Phosphorylation changes in mouse IB10 embryonic stem cells 24 hours after 1 Gy X-rays

Wild-type mouse IB10 embryonic stem cells were exposed to 1 Gy of X-rays, a dose that creates DNA double-strand breaks. Phosphopeptides were compared with unirradiated cells grown and harvested alongside them, 24 hours after exposure. In repair-proficient cells most breaks are rejoined well before this point, so this time point shows what remains after the acute damage response has largely subsided.

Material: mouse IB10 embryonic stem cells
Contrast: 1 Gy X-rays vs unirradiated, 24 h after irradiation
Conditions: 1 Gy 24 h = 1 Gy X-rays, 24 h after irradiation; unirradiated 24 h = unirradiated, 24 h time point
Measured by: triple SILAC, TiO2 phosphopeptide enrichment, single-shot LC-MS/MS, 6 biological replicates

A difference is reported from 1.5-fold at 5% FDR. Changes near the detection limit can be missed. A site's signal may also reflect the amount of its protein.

Of 9629 phosphorylation sites compared, 3 were higher and 2 lower in “1 Gy 24 h” than in “unirradiated 24 h”.

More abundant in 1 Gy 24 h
gene_name,residue,protein_id,protein_name,fold_change
Nup153,S218,UID24724,,4.1x
Brca1,S1137,UID86364,Breast cancer type 1 susceptibility protein homolog,1.8x
Arid1a,S1184,UID11843,AT-rich interactive domain-containing protein 1A,1.8x

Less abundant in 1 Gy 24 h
gene,residue,accession,protein_name,fold_change
Prickle1,S101,UID45987,Prickle-like protein 1,19x
Tpd52,S198,UID20815,Tumor protein D52,2.5x

Very few sites still differ a day after irradiation. Among them are sites on the repair protein Brca1 and the chromatin remodeller subunit Arid1a, which are higher, and on the nucleoporin Nup153, which is higher as well.